**HexCer 18:1;O2/14:1**

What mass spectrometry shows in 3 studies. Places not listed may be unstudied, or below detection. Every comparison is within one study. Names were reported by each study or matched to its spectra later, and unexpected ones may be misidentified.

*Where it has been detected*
T3M4 cells (Homo sapiens): 1 study
liver (Mus musculus): 1 study
liver tumor (Mus musculus): 1 study

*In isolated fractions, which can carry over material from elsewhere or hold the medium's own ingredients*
SH-SY5Y cells, endolysosomes (Homo sapiens): 1 study